## Acsl5, Long-chain-fatty-acid--CoA ligase 5, Mus musculus (entries 1 to 165 of 331)

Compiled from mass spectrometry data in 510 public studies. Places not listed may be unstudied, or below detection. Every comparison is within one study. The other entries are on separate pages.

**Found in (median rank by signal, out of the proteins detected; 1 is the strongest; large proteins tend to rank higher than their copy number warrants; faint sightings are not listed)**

* intestinal villus [#35 of 1000 (1 study)]
* small intestine epithelium [#76 of 4200 (2 studies, 62 to 89)]
* intestine [#240 of 6000 (4 studies, 23 to 580)]
* small intestine [#220 of 5200 (3 studies, 36 to 450)]
* jejunum [#210 of 4500 (4 studies, 41 to 310)]
* liver [#280 of 4500 (96 studies, middle half 200 to 420)]
* NSC-34 cells [#360 of 6300 (1 study)]
* hepatocytes [#310 of 3900 (5 studies, 160 to 1200)]
* alveolar type 2 cells [#310 of 3700 (1 study)]
* intestinal organoids [#350 of 4600 (3 studies, 170 to 360)]
* type II pneumocytes [#260 of 1600 (1 study)]
* hepatoma cells [#660 of 8600 (1 study)]
* brown adipose tissue [#480 of 4300 (11 studies, middle half 350 to 770)]
* N9 microglia [#600 of 6300 (1 study)]
* intestinal juice [#150 of 360 (1 study)]
* LM3 cells [#610 of 5800 (1 study)]
* adipose tissue [#670 of 6500 (1 study)]
* ileum [#340 of 1600 (3 studies, 200 to 620)]
* blood myeloid cells [#660 of 6000 (1 study)]
* gastric epithelial cells [#560 of 4400 (1 study)]
* lung adenocarcinoma cells [#660 of 5500 (1 study)]
* ear dermis [#390 of 2000 (1 study)]
* MutuDC cells [#730 of 6400 (1 study)]
* KP-1 cells [#580 of 3600 (1 study)]
* colon epithelium (Mus musculus with Citrobacter rodentium) [#780 of 6300 (1 study)]
* intestinal epithelial cells [#870 of 7300 (1 study)]
* back skin dermis [#460 of 1900 (1 study)]
* preCFU-E bone marrow progenitors [#710 of 4400 (1 study)]
* lymph node T cells [#890 of 7000 (1 study)]
* ileum (Mus musculus with Schistosoma mansoni) [#350 of 1100 (1 study)]
* ML-1 cells [#920 of 7000 (1 study)]
* cytotoxic T cells [#920 of 6600 (5 studies, 590 to 1000)]
* liver endothelial cells [#730 of 4100 (1 study)]
* peritoneal mast cells [#790 of 4700 (1 study)]
* primary hepatocytes [#810 of 4900 (2 studies, 620 to 1000)]
* pulmonary artery smooth muscle cells [#550 of 2200 (1 study)]
* lung [#830 of 5000 (21 studies, middle half 670 to 1300)]
* pancreatic cancer cells [#1100 of 7100 (1 study)]
* liver sinusoidal endothelial cells [#1000 of 6500 (1 study)]
* KPK cells [#780 of 3700 (1 study)]
* MIN6 cells [#990 of 5600 (2 studies, 920 to 1100)]
* Th2 cells [#1100 of 7200 (2 studies, 940 to 1300)]
* Th17 cells [#940 of 4600 (2 studies, 500 to 1400)]
* Ba/F3 cells [#1000 of 4900 (3 studies, 980 to 1100)]
* Y1 cells [#840 of 3400 (1 study)]
* dendritic cells [#350 of 560 (1 study)]
* IMG microglial cells [#1300 of 7700 (2 studies, 1200 to 1500)]
* T-cell blasts [#960 of 4100 (1 study)]
* preMegE bone marrow progenitors [#1000 of 4200 (1 study)]
* subcutaneous adipose tissue [#1200 of 6200 (2 studies, 160 to 2300)]
* MH22a cells [#1300 of 6300 (1 study)]
* T cells [#1200 of 6100 (3 studies, 800 to 1700)]
* colon epithelial cells [#1100 of 4700 (5 studies, 680 to 1400)]
* quadriceps muscle [#1000 of 4000 (1 study)]
* cortical GFP-negative cells [#1100 of 4700 (1 study)]
* liver-recruited macrophages [#1100 of 4600 (1 study)]
* intestinal smooth muscle [#520 of 960 (1 study)]
* AML12 cells [#1100 of 4100 (3 studies, 770 to 1200)]
* pancreatic cancer organoids [#1200 of 5100 (1 study)]
* J774A.1 cells [#1300 of 5900 (1 study)]
* thymus [#1500 of 7800 (3 studies, 1200 to 2800)]
* visceral adipose tissue [#1400 of 6300 (2 studies, 380 to 2400)]
* activated B cells [#1500 of 7800 (2 studies, 1200 to 1900)]
* paw skin [#1500 of 6900 (2 studies, 1200 to 1700)]
* peritoneal exudate cells [#1200 of 4700 (1 study)]
* bone marrow-derived dendritic cells (Mus musculus with Murine coronavirus) [#900 of 2600 (1 study)]
* cornea [#600 of 1100 (1 study)]
* EpH4 cells [#780 of 1800 (1 study)]
* B16-F10 cells [#1600 of 7400 (1 study)]
* colon (Mus musculus with Citrobacter rodentium) [#1300 of 4700 (1 study)]
* spinal cord macrophages [#1700 of 8400 (1 study)]
* fibroblasts [#1500 of 6400 (2 studies, 1400 to 1600)]
* intestinal crypt (Paneth cell-enriched) [#600 of 1000 (1 study)]
* spleen [#1600 of 7000 (10 studies, middle half 1500 to 1900)]
* B cells [#1500 of 6000 (3 studies, 630 to 1900)]
* bone marrow-derived macrophages [#1400 of 5100 (11 studies, middle half 1100 to 2100)]
* blood progenitor cells [#1800 of 8300 (1 study)]
* Paneth cells [#1300 of 4600 (1 study)]
* macrophages [#1400 of 5500 (2 studies, 1200 to 1700)]
* spleen B cells [#1500 of 5900 (2 studies, 1300 to 1800)]
* Paneth cells (Mus musculus with Salmonella enterica) [#1300 of 4600 (1 study)]
* hematopoietic progenitor cells [#1600 of 6600 (1 study)]
* small cell lung cancer cells [#1500 of 5700 (1 study)]
* alveolar macrophages [#1300 of 4000 (1 study)]
* CD8+ T cells [#1700 of 6500 (14 studies, middle half 1500 to 2100)]
* natural killer cells [#1400 of 4600 (2 studies, 1200 to 1500)]
* lung tumor [#1500 of 5000 (2 studies, 1100 to 1800)]
* splenic red pulp macrophages [#1700 of 6400 (1 study)]
* distal colon [#1600 of 6000 (1 study)]
* Neuro-2a cells [#1700 of 6900 (3 studies, 1400 to 2700)]
* bone marrow-derived dendritic cells [#1100 of 2900 (2 studies, 910 to 1400)]
* intestinal crypts [#1300 of 3800 (2 studies, 500 to 2100)]
* RAW264.7 cells (Mus musculus with Streptococcus suis) [#1100 of 2800 (1 study)]
* orthotopic ovarian tumor [#650 of 930 (1 study)]
* bone marrow [#1700 of 6200 (3 studies, 1400 to 2600)]
* RAW264.7 cells [#1500 of 5100 (4 studies, 820 to 1800)]
* cortical astrocytes [#1700 of 6500 (1 study)]
* kidney medullary cells [#1400 of 4200 (1 study)]
* bEnd.3 cells [#1600 of 5300 (2 studies, 1500 to 1700)]
* gonadal white adipocytes [#1900 of 7600 (1 study)]
* proximal colon [#1700 of 5900 (1 study)]
* reprogrammed hepatocytes [#1400 of 3800 (1 study)]
* RIL-175 cells [#980 of 1900 (1 study)]
* submandibular gland [#1400 of 3900 (1 study)]
* monocytic MDSCs [#990 of 1900 (1 study)]
* kidney glomerulus [#2200 of 8800 (1 study)]
* Hepa 1-6 cells [#1800 of 6100 (2 studies, 1100 to 2600)]
* CD4+ T cells [#2000 of 7100 (7 studies, 850 to 3100)]
* preosteoclasts [#1800 of 5600 (1 study)]
* lineage-negative bone marrow cells [#1500 of 4000 (1 study)]
* CLU177 cells [#1500 of 4100 (1 study)]
* skin [#1200 of 2600 (4 studies, 360 to 1700)]
* Hoxb8-derived macrophages [#1700 of 5100 (2 studies, 1600 to 1900)]
* leukemia stem cells [#1900 of 6100 (2 studies, 1800 to 2000)]
* bone marrow inflammatory monocytes [#2000 of 6700 (1 study)]
* CT26 cells [#1100 of 2100 (1 study)]
* marginal zone B cells [#1700 of 4900 (1 study)]
* splenic marginal zone B cells [#1700 of 4900 (1 study)]
* MPC3 cells [#1300 of 2500 (1 study)]
* glomeruli [#2500 of 9700 (1 study)]
* immortalized macrophages [#1800 of 4900 (1 study)]
* BMA3.1A7 cells [#1900 of 5500 (1 study)]
* naive CD8+ T cells [#1700 of 4700 (2 studies, 1400 to 2000)]
* kidney [#1800 of 5200 (19 studies, middle half 1200 to 2500)]
* thoracic aorta [#2300 of 7900 (1 study)]
* E0771 cells [#2000 of 6000 (1 study)]
* sperm [#1700 of 4200 (3 studies, 1200 to 2000)]
* forearm bone [#2100 of 6400 (1 study)]
* cortex [#2100 of 6700 (1 study)]
* microglia [#2000 of 6000 (9 studies, middle half 1500 to 2700)]
* blood basophils [#1600 of 3700 (1 study)]
* activated T cells [#1300 of 2300 (1 study)]
* peritoneal macrophages [#2200 of 6800 (1 study)]
* colon [#1800 of 4800 (7 studies, 1700 to 3100)]
* bone marrow neutrophils [#1700 of 4000 (3 studies, 1600 to 2200)]
* osteoclasts [#1600 of 3400 (1 study)]
* cecum [#1700 of 4200 (1 study)]
* LLC cells [#2000 of 5500 (1 study)]
* NIH-3T3 cells [#2100 of 5800 (4 studies, 1700 to 3000)]
* skin fibroblasts [#2000 of 5400 (1 study)]
* dentate gyrus [#1900 of 4700 (1 study)]
* bone marrow pro/pre-B cells [#1800 of 4200 (1 study)]
* glomerular endothelial cells [#1700 of 4000 (1 study)]
* lung fibroblasts [#2300 of 7100 (1 study)]
* podocytes [#2100 of 5500 (2 studies, 2000 to 2100)]
* lymph node fibroblastic reticular cells [#1500 of 2800 (1 study)]
* activated CD4+ T cells [#1900 of 4600 (2 studies, 1600 to 2200)]
* cancer-associated fibroblasts [#2100 of 5500 (1 study)]
* synovial fluid cells [#1600 of 3100 (1 study)]
* cultured microglia [#2400 of 7000 (1 study)]
* BV-2 cells [#2200 of 6200 (3 studies, 1500 to 3900)]
* C2C12 cells [#2200 of 6100 (2 studies, 2200 to 2300)]
* Hoxb8-derived neutrophils [#1800 of 3900 (1 study)]
* Hoxb8-FL cells [#1500 of 2600 (1 study)]
* femur [#2300 of 6200 (1 study)]
* cardiac endothelial cells [#1400 of 2100 (1 study)]
* lung neutrophils [#1900 of 4000 (2 studies, 1400 to 2300)]
* pelvis [#2300 of 6100 (1 study)]
* calvaria [#2100 of 4600 (1 study)]
* AML cells [#2300 of 5600 (1 study)]
* sublingual gland [#2000 of 3900 (1 study)]
* Hoxb8 progenitor cells [#2200 of 4800 (1 study)]
* reticulocytes [#1700 of 2700 (1 study)]
* stomach [#2800 of 7700 (3 studies, 2000 to 2900)]
* tenocytes [#2600 of 6200 (1 study)]